PRKRIP1 (PRKR-interacting protein 1) in Homo sapiens [Q9H875]

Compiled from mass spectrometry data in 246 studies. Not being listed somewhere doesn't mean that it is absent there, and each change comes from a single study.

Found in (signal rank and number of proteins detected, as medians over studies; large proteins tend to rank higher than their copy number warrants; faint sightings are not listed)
trophectoderm-like cells	rank 1400 of 8600 (1 study)
CD34+ hematopoietic stem/progenitor cells	rank 1400 of 7000 (1 study)
chorionic villus	rank 470 of 680 (1 study)
DAOY cells	rank 1700 of 7000 (1 study)
EBC-1 cells	rank 1400 of 5000 (2 studies, 1400 to 1500)
tumor	rank 1700 of 6200 (1 study)
OCI-Ly1 cells	rank 2300 of 7900 (1 study)
NCI-H929 cells	rank 2500 of 8500 (1 study)
T-ALL cells	rank 2300 of 7500 (1 study)
neurons	rank 2100 of 5800 (1 study)
HaCaT cells (Homo sapiens with Human alphaherpesvirus 1)	rank 2200 of 5800 (1 study)
double-positive cells	rank 2200 of 5800 (1 study)
MEL202 R625G-DEG cells	rank 2700 of 7900 (1 study)
ABC-1 cells	rank 1800 of 3300 (1 study)
SK-N-SH cells (Homo sapiens with Severe acute respiratory syndrome coronavirus 2)	rank 2200 of 4600 (1 study)
HK-2 cells (Homo sapiens with Severe acute respiratory syndrome coronavirus 2)	rank 2100 of 4300 (1 study)
ovarian clear cell carcinoma cells	rank 2500 of 6100 (1 study)
AC16 cells (Homo sapiens with Severe acute respiratory syndrome coronavirus 2)	rank 2100 of 4400 (1 study)
embryonic stem cells	rank 3200 of 9300 (2 studies, 2700 to 3700)
lentoid bodies	rank 3100 of 8700 (1 study)
telencephalic organoids	rank 2500 of 5900 (1 study)
GSC456 glioblastoma stem cells	rank 2800 of 7000 (1 study)
GP2d cells	rank 2700 of 6200 (1 study)
iPSC-derived cardiomyocytes	rank 3200 of 8600 (2 studies, 1700 to 4800)
Ishikawa cells	rank 2900 of 6800 (1 study)
proximal tubular epithelial cells	rank 2800 of 6400 (1 study)
prostate cancer cells	rank 3500 of 9600 (1 study)
SNU-C5 cells (Homo sapiens with Escherichia coli)	rank 3500 of 9100 (1 study)
SNU-C5 cells	rank 3300 of 8000 (1 study)
tumor pericytes	rank 2800 of 5600 (1 study)
MCF-7 cells	rank 3100 of 6900 (13 studies, middle half 2800 to 3500)
JJN-3 cells	rank 3500 of 8400 (1 study)
U937 cells	rank 3300 of 7300 (1 study)
1BR3-hTERT cells	rank 3300 of 7400 (1 study)
iPSC-derived neuronal cells	rank 3400 of 7600 (1 study)
HEK293T cells (Homo sapiens with Severe acute respiratory syndrome coronavirus 2)	rank 2800 of 5200 (1 study)
spleen	rank 2200 of 3200 (1 study)
SH-SY5Y cells	rank 3600 of 8400 (7 studies, 2100 to 6200)
embryoid bodies	rank 3400 of 7200 (1 study)
MV4-11 cells	rank 3500 of 7400 (3 studies, 2600 to 6400)
BeWo b30 cells	rank 2600 of 4000 (1 study)
PSN1 cells	rank 3800 of 8900 (1 study)
RKO cells	rank 3500 of 7100 (4 studies, 2600 to 4100)
LGG275 astrocytoma cells	rank 3000 of 5300 (1 study)
HEK293T cells	rank 3400 of 6700 (10 studies, middle half 2200 to 4800)
Jurkat cells	rank 3400 of 6700 (8 studies, middle half 2400 to 4400)
HFFF2 cells (Homo sapiens with Human betaherpesvirus 5)	rank 3400 of 6800 (1 study)
MCF7 and T47D cells	rank 3600 of 7400 (1 study)
neural progenitor cells	rank 3400 of 6700 (2 studies, 2400 to 4400)
lymphoma cell lines	rank 4000 of 9100 (1 study)
SW480 cells	rank 3700 of 7900 (5 studies, 3400 to 4300)
induced pluripotent stem cells	rank 3600 of 7300 (3 studies, 2600 to 4300)
glioma stem cells	rank 3900 of 8500 (2 studies, 3100 to 4700)
AML cells	rank 3500 of 6600 (1 study)
K029A cells	rank 3500 of 6600 (1 study)
HFFF2 cells	rank 3500 of 6700 (1 study)
cancer cell lines	rank 3600 of 6900 (2 studies, 3200 to 3900)
MM.1S cells	rank 3600 of 7000 (3 studies, 3500 to 4600)
SiHa cells (Homo sapiens with Human papillomavirus type 16)	rank 2700 of 3900 (1 study)
22Rv1 cells	rank 3700 of 7300 (1 study)
Huh7 cells (Homo sapiens with Severe acute respiratory syndrome coronavirus 2)	rank 3800 of 7600 (1 study)
NALM-6 cells	rank 3900 of 8100 (1 study)
293T cells (Homo sapiens with Severe acute respiratory syndrome coronavirus 2)	rank 3800 of 7600 (1 study)
A549-hACE2 cells (Homo sapiens with Severe acute respiratory syndrome coronavirus 2)	rank 3600 of 6700 (1 study)
mammary epithelial and breast cancer cell lines	rank 2900 of 4300 (1 study)
293T cells	rank 3800 of 7600 (1 study)
A549-hACE2 cells	rank 3600 of 6700 (1 study)
breast	rank 3400 of 5900 (1 study)
A549 cells (Homo sapiens with Influenza A virus)	rank 4200 of 8800 (2 studies, 3900 to 4400)
stem cell-derived cerebral organoids	rank 3300 of 5600 (1 study)
TIG-3 cells	rank 3600 of 6700 (1 study)
T cells	rank 3100 of 4700 (2 studies, 2500 to 3700)
THP-1 cells	rank 3800 of 7100 (1 study)
MIA PaCa-2 cells	rank 3700 of 6500 (2 studies, 3500 to 3800)
lung	rank 4500 of 9800 (2 studies, 3900 to 5100)
fibroblasts (Homo sapiens with Human betaherpesvirus 5)	rank 3800 of 6900 (1 study)
T47D cells	rank 3800 of 6900 (1 study)
peripheral blood mononuclear cells	rank 3700 of 6300 (3 studies, 2700 to 4000)
OE33 cells	rank 3400 of 5500 (1 study)
ARPE-19 cells	rank 4200 of 8300 (1 study)
K562 cells	rank 3700 of 6200 (10 studies, middle half 3100 to 3900)
MD55A3 cells	rank 4100 of 7700 (1 study)
Huh7 cells	rank 4200 of 8200 (5 studies, 3800 to 5600)
naive T cells	rank 3500 of 5400 (1 study)
Hs 578T cells	rank 3600 of 5600 (2 studies, 3400 to 3700)
MOLT-4 cells	rank 3700 of 6100 (1 study)
PANC-1 cells	rank 4200 of 7800 (3 studies, 3900 to 5300)
breast tumor	rank 3900 of 6700 (1 study)
RC-K8 cells	rank 4200 of 7800 (1 study)
HEK293 cells	rank 4000 of 7100 (13 studies, middle half 3500 to 4700)
A549 cells (Homo sapiens with Simian adenovirus Y25 with Severe acute respiratory syndrome coronavirus 2)	rank 3800 of 6400 (1 study)
SK-N-BE(2) cells	rank 4200 of 7600 (1 study)
prostate cancer organoids	rank 4000 of 7100 (1 study)
SW620 cells	rank 4300 of 7900 (1 study)
NCI-H1568 cells	rank 4100 of 7200 (1 study)
LNCaP AI cells	rank 4000 of 6700 (1 study)
HMC3 cells	rank 4400 of 8100 (2 studies, 4200 to 4500)
1321N1 cells	rank 5100 of 11000 (1 study)
Ramos cells	rank 4000 of 6700 (2 studies, 4000 to 4100)
WM239A cells	rank 4200 of 7200 (1 study)
Huh7 cells (Homo sapiens with MERS coronavirus)	rank 4100 of 6900 (1 study)
BT-20 cells	rank 4400 of 8100 (1 study)
A549 cells	rank 4300 of 7400 (9 studies, middle half 3600 to 4700)
NCI-H2030 cells	rank 3900 of 6200 (1 study)
cerebral organoids	rank 4400 of 7800 (1 study)
kidney tubular epithelial cells	rank 4800 of 9200 (1 study)
DLD-1 cells	rank 4800 of 8900 (3 studies, 3900 to 5900)
U2OS cells	rank 4500 of 7800 (6 studies, 1800 to 5000)
MDA-MB-231 cells	rank 4300 of 7000 (9 studies, middle half 3300 to 6000)
MDA-MB-468 cells	rank 4800 of 8800 (2 studies, 4100 to 5500)
Caco-2 cells (Homo sapiens with Severe acute respiratory syndrome coronavirus 2)	rank 4000 of 6100 (2 studies, 3100 to 5000)
mobilized peripheral blood CD34+ cells	rank 4700 of 8300 (1 study)
iPSC-derived astrocytes (Homo sapiens with JC polyomavirus)	rank 4500 of 7600 (1 study)
leukemic stem/progenitor cells	rank 4600 of 7800 (1 study)
fibroblasts (Homo sapiens with Murine respirovirus)	rank 4500 of 7300 (1 study)
HCCLM3 cells	rank 4000 of 5800 (1 study)
OCI-AML3 cells	rank 4100 of 6000 (1 study)
iPSC-derived neural cells	rank 4800 of 8300 (1 study)
iPSC-derived microglia	rank 4300 of 6500 (1 study)
gastric cancer cell lines	rank 4600 of 7500 (1 study)
HPAC cells	rank 4200 of 6100 (1 study)
HCT116 cells	rank 4700 of 7600 (6 studies, 4400 to 5700)
OVCAR-8 cells	rank 4400 of 6600 (1 study)
fibroblasts	rank 4500 of 7000 (2 studies, 4400 to 4600)
HT-1080 cells	rank 5100 of 8900 (1 study)
BT-549 cells	rank 4600 of 7200 (2 studies)
mesenchymal stem cells	rank 4700 of 7500 (1 study)
LM2 cells	rank 4700 of 7400 (1 study)
foreskin fibroblasts	rank 4600 of 7200 (1 study)
cancer-associated fibroblasts	rank 4500 of 6700 (2 studies, 4400 to 4600)
AC16 cells	rank 4400 of 6500 (2 studies)
colon organoids	rank 4600 of 6800 (1 study)
LS180 cells	rank 5800 of 11000 (1 study)
HT-29 cells	rank 5300 of 9100 (3 studies, 3300 to 5300)
endothelial colony forming cells	rank 5100 of 8300 (1 study)
T-REx-293 cells	rank 5300 of 8900 (1 study)
A375 cells	rank 5000 of 8000 (4 studies, 2900 to 5700)
Huh7 cells (Homo sapiens with SARS coronavirus)	rank 4500 of 6500 (1 study)
HepG2 cells	rank 5000 of 7800 (4 studies, 4500 to 5200)
ovarian tumor	rank 5300 of 8900 (1 study)
Caco-2 cells	rank 4900 of 7400 (1 study)
retinal pigment epithelium	rank 4800 of 7100 (1 study)
N/TERT-1 keratinocytes	rank 4800 of 6900 (1 study)
pancreatic neuroendocrine neoplasm	rank 4800 of 7000 (1 study)
Merkel cell carcinoma xenograft tumor (Homo sapiens with Mus musculus)	rank 6000 of 11000 (1 study)
Calu-3 cells (Homo sapiens with Severe acute respiratory syndrome coronavirus 2)	rank 5100 of 7500 (2 studies, 4800 to 5300)
Ewing sarcoma cells	rank 5000 of 7300 (1 study)
HAP1 cells	rank 5400 of 8600 (3 studies, 4400 to 5600)
OV231 cells	rank 5000 of 7200 (1 study)
A-498 cells	rank 5100 of 7400 (1 study)
OPM-2 cells	rank 5400 of 8100 (1 study)
LP-1 cells	rank 5400 of 8100 (1 study)
urothelial cells (Homo sapiens with BK polyomavirus)	rank 5200 of 7500 (1 study)
glioblastoma cells	rank 5700 of 8700 (2 studies, 4900 to 6600)
SEM cells	rank 5600 of 8100 (1 study)
HaCaT cells	rank 5700 of 8400 (3 studies, 2200 to 5900)
SK-MEL-28 cells	rank 6500 of 11000 (1 study)
IMR-90 cells	rank 5800 of 8500 (1 study)

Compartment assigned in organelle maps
nucleus	U2OS cells, NCI-H1568 cells, NCI-H1975 cells, NCI-H2009 cells, Flp-In 293 cells, iNeurons, CFBE41o- cells

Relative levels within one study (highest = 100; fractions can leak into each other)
embryoid bodies 100, induced pluripotent stem cells 86, foreskin fibroblasts 57
HT-29 cells 100, RKO cells 87, induced pluripotent stem cells 55
U2OS cells 100, HEK293T cells 80, RPE1 cells 48, HCT116 cells 46
PH5CH hepatocytes 100, Hep3B cells 62, PLC/PRF/5 cells 60, Huh7 cells 58, down to SNU-387 cells 23
PH5CH cells 100, Hep3B cells 62, PLC/PRF/5 cells 60, Huh7 cells 58, down to SNU-387 cells 23

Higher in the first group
human A375 melanoma cells | vemurafenib (24 h) vs untreated | 1.6-fold (n=3)
human A549-ACE2 cells | DZNep vs vehicle, mock-infected | 1.8-fold (n=4)
primary human brain astrocytes cultured from healthy cortical tissue | SARS-CoV-2 infection vs mock | 1.4-fold (n=3)
embryoid bodies differentiated from human HS980 embryonic stem cells vs human HS980 embryonic stem cells | embryoid body differentiation vs undifferentiated stem cells | 1.4-fold (n=3)
human HCT116 cells with auxin-inducible degron-tagged UPF1 | auxin-induced UPF1 depletion (12 h) vs DMSO | 1.6-fold (n=3)
human HCT116 cells with auxin-inducible degron-tagged UPF1 | auxin-induced UPF1 depletion (15 h) vs DMSO | 1.6-fold (n=5)
human HCT116 cells with auxin-inducible degron-tagged UPF1 | auxin-induced UPF1 depletion (18 h) vs DMSO | 1.6-fold (n=5)
human HCT116 cells with auxin-inducible degron-tagged UPF1 | auxin-induced UPF1 depletion (24 h) vs DMSO | 1.7-fold (n=4)
human induced pluripotent stem cells 201B7 vs human dermal fibroblasts HDF1388 in culture | iPSC 201B7 vs parental dermal fibroblasts | 2.6-fold (n=3)
human Ff-I01 iPSCs differentiated into hepatocyte-like cells in 2D culture | day 4 of differentiation vs day 0 iPSCs | 1.4-fold (n=2)
human Ff-I01 iPSCs differentiated into hepatocyte-like cells in 2D culture | day 7 of differentiation vs day 0 iPSCs | 1.5-fold (n=3)
human K029A melanoma cells | chronic BRAF-inhibitor resistant vs parental, both DMSO-treated | 1.5-fold (n=3)
human MCF7 breast cancer cells | STARD7 shRNA knockdown vs control shRNA | 1.6-fold (n=3)
human MCF7 breast cancer cells | long-term estrogen-deprived (LTED) vs parental, both serum-starved and unstimulated | 1.7-fold (n=3)
human SH-SY5Y neuroblastoma cells | differentiated vs undifferentiated, wild type | 1.9-fold (n=3)

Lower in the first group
primary B cells isolated from human peripheral blood and cultured | EBV infection (2 days) vs uninfected | 1.4-fold (n=3)
primary B cells isolated from human peripheral blood and cultured | EBV infection (4 days) vs uninfected | 2.2-fold (n=3)
primary B cells isolated from human peripheral blood and cultured | EBV infection (7 days) vs uninfected | 2.5-fold (n=3)
primary B cells isolated from human peripheral blood and cultured | EBV infection (14 days) vs uninfected | 2.5-fold (n=3)
primary B cells isolated from human peripheral blood and cultured | EBV infection (28 days) vs uninfected | 2.3-fold (n=3)
10-week cortical organoids differentiated from human induced pluripotent stem cells vs human induced pluripotent stem cells (UCLiOO017-A-1 line) | cortical organoids (IDMA medium) vs undifferentiated iPSCs | 1.8-fold (n=3)
patient-derived GNS166 glioma stem cells cultured as adherent neural stem cell cultures | 5 µM FRB44 vs untreated | 1.7-fold (n=4)
patient-derived GNS166 glioma stem cells cultured as adherent neural stem cell cultures | 5 µM FRB56 vs untreated | 1.6-fold (n=4)
NP-40-soluble fraction of human IMR90 lung fibroblasts | replicative senescent vs proliferative, both ATP-supplemented | 2.7-fold (n=4)
total lysate of human IMR90 lung fibroblasts | replicative senescent vs proliferative | 1.9-fold (n=4)
proliferative early-passage human IMR90 lung fibroblasts | serum starvation (0.01% FBS, 1 day) vs complete medium | 1.7-fold (n=3)
human hiPSC-derived Ngn2-induced neurons vs human hiPSCs | Ngn2-induced neurons (18 days) vs hiPSCs | quantified only in hiPSC (n=2)
day-12 induced neurons derived from human H9 embryonic stem cells | ATG12 knockout vs wild type | 1.5-fold (n=3)
human iPSC-derived cells carrying doxycycline-inducible NGN2, cultured feeder-free | day 14 of neuronal induction vs undifferentiated iPSCs | 1.5-fold (n=3)
human KOLF2.1J iPSCs differentiated into neurons in culture | day 7 of neuronal differentiation vs undifferentiated iPSCs | 1.9-fold (n=5)
human KOLF2.1J iPSCs differentiated into neurons in culture | day 14 of neuronal differentiation vs undifferentiated iPSCs | 1.6-fold (n=5)
human KOLF2.1J iPSCs differentiated into neurons in culture | day 21 of neuronal differentiation vs undifferentiated iPSCs | 2.2-fold (n=5)
human KOLF2.1J iPSCs differentiated into neurons in culture | day 28 of neuronal differentiation vs undifferentiated iPSCs | 2.1-fold (n=5)
human iPSC-derived (KOLF2.1J) neurons differentiated for 21 days | H1N1 (MOI 5, 5 days) vs mock infection | 1.8-fold (n=3)
human Ff-I01 iPSCs differentiated into hepatocyte-like cells in 2D culture | day 13 of differentiation vs day 0 iPSCs | 1.4-fold (n=3)
human Ff-I01 iPSCs differentiated into hepatocyte-like cells in 2D culture | day 17 of differentiation vs day 0 iPSCs | 1.6-fold (n=2)
human Ff-I01 iPSCs differentiated into hepatocyte-like cells in 2D culture | day 21 of differentiation vs day 0 iPSCs | 2.2-fold (n=3)
human Jurkat T cells | activation for 18 h vs unstimulated | 1.5-fold (n=3)
human MDA-MB-231 breast cancer cells | palbociclib (7 days) vs DMSO, in serum-containing medium | 2.1-fold (n=2)
human MDA-MB-231 breast cancer cells | palbociclib (7 days) vs DMSO, serum-free medium for the last 24 h | 1.7-fold (n=3)
human OCI-Ly18 diffuse large B cell lymphoma cells | EZH2 inhibitor vs DMSO | 1.6-fold (n=4)
human OCI-Ly18 diffuse large B cell lymphoma cells | DOT1L inhibitor plus EZH2 inhibitor vs DMSO | 1.6-fold (n=4)
human OCI-Ly7 diffuse large B cell lymphoma cells | EZH2 inhibitor vs DMSO | 1.5-fold (n=4)
pancreatic cells differentiated in vitro from human embryonic stem cell line HUES8 | day 59 duct-like organoids vs day 13 pancreatic progenitors | 1.4-fold (n=3)
human PaTu-8902 pancreatic cancer cells | 5 uM brequinar (24 h) vs DMSO | 1.4-fold (n=3)
human PaTu-8902 pancreatic cancer cells | 500 nM brequinar (7 days) vs DMSO | 1.4-fold (n=3)
human PaTu-8902 pancreatic cancer cells | 5 uM brequinar (7 days) vs DMSO | 1.4-fold (n=3)
human PaTu-8988T pancreatic cancer cells | 5 uM brequinar (24 h) vs DMSO | 1.6-fold (n=3)
human ReNcell neural stem cells differentiated into neurons | day 18 vs day 0 of neuronal induction, 2D culture | 1.4-fold (n=2)
human ReNcell neural stem cells differentiated into neurons | day 18 vs day 0 of neuronal induction, 3D culture | 2.2-fold (n=2)
human RWPE-1 benign prostate epithelial cells | KSFM vs MEM culture medium in RWPE-1 cells | 1.6-fold (n=3)
human SW620 colorectal adenocarcinoma cells vs human SW480 colorectal adenocarcinoma cells | SW620 vs SW480 cells | 1.8-fold (n=3)

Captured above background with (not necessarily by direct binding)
pull-downs with recombinant AMP-Rlig1 from lysates of human HEK293 Rlig1-knockout cells vs pull-downs with beads alone from lysates of human HEK293 Rlig1-knockout cells | AMP-Rlig1 pull-down vs bead control, unstressed cells | quantified only in AMP-Rlig1 (n=3)
pull-downs with recombinant K57A-Rlig1 from lysates of human HEK293 Rlig1-knockout cells vs pull-downs with beads alone from lysates of human HEK293 Rlig1-knockout cells | K57A-Rlig1 pull-down vs bead control, unstressed cells | quantified only in K57A-Rlig1 (n=3)
anti-FLAG pull-downs from human HEK293T cells | Flag-YTHDC1 pull-down vs empty vector pull-down | quantified only in YTHDC1 WT (n=3)
neutravidin pull-downs of biotinylated proteins from human NB4 cells expressing BirA ligase | C/EBPα p42-BirA vs BirA alone | 2.9-fold (n=8)
streptavidin pull-downs from human U2OS Flp-In T-REx cells expressing TurboID fusions, induced with tetracycline for 24 h | TurboID-Δ133p53α pull-down vs TurboID alone | quantified only in Δ133p53α (n=3)
streptavidin pull-downs from human U2OS Flp-In T-REx cells expressing TurboID fusions, induced with tetracycline for 24 h | TurboID-Δ40p53α pull-down vs TurboID alone | quantified only in Δ40p53α (n=3)

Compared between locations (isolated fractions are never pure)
Homo sapiens | fibroblasts vs iPSCs | 1.5-fold lower (n=3)
Homo sapiens | foreskin fibroblasts vs H9 embryonic stem cells | 1.4-fold lower (n=3)
Homo sapiens | HepG2 cells vs PH5CH hepatocytes | 2.9-fold lower (n=3)
Homo sapiens | HLE cells vs PH5CH hepatocytes | 2.1-fold lower (n=3)
Homo sapiens | HT-29 cells vs iPSCs | 1.7-fold higher (n=3)
human neural stem cells | nucleus vs whole cell input | 1.7-fold higher (n=4)
human neural stem cells | nucleus vs cytosol | 1.5-fold higher (n=4)
Homo sapiens | RKO cells vs iPSCs | 1.5-fold higher (n=3)

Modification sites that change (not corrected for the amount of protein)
S3 phosphorylation (Q9H875): human BL-2 Burkitt lymphoma cells | 30 min anti-IgM stimulation vs unstimulated, both with DMSO solvent | 1.7-fold lower (n=2)
S3 phosphorylation (Q9H875): human SW-480 colorectal adenocarcinoma cells | LB-100 (4 µM, 12 h) vs untreated | 2-fold higher (n=4)